## C8B, Complement component C8 beta chain in Sus scrofa

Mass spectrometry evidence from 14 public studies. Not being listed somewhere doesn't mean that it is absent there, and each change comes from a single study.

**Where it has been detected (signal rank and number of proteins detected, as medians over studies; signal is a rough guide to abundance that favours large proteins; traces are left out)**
blood plasma	no. 59 of 1000 (1 study)
blood serum	no. 150 of 320 (1 study)
cerebrospinal fluid	no. 250 of 740 (1 study)
artery	no. 630 of 2100 (1 study)
breast	no. 700 of 2200 (1 study)
small intestine submucosa	no. 600 of 1300 (1 study)
granulosa cells	no. 1500 of 4300 (1 study)
pituitary gland	no. 1900 of 6400 (1 study)
right atrium	no. 1900 of 5200 (1 study)
lung upper lobe	no. 1500 of 2900 (1 study)
lung	no. 2200 of 6100 (1 study)
lung	no. 2000 of 4600 (1 study)
left atrium	no. 2200 of 5200 (1 study)
left ventricle	no. 2400 of 5000 (1 study)
right ventricle	no. 2700 of 5000 (1 study)
liver	no. 3500 of 5600 (1 study)

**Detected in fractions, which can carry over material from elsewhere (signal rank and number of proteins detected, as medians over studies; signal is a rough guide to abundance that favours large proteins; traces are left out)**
blood plasma, depleted of abundant proteins	no. 130 of 1100 (1 study)

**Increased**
6 months vs 0 months old, large-body Lijiang pigs — longissimus dorsi muscle of large-body Lijiang pigs — 3.4-fold (n=3)

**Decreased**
abdominal sepsis with early APRV vs sham laparotomy — blood plasma of female Yorkshire pigs depleted of abundant proteins, 36 h into the experiment — 2.5-fold (n=4)